Title: Lipoyl synthase, mitochondrial (Las), Drosophila melanogaster

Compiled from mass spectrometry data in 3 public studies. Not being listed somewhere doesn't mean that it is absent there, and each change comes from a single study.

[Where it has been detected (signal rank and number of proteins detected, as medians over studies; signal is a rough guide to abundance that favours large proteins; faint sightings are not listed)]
  prepupa [#3900 of 6900 (1 study)]
  testis [#3600 of 5700 (1 study)]

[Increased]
  heterozygous atg2 mutation vs mtDNA mutator alone — whole third instar Drosophila melanogaster larvae — 1.7× (n=4)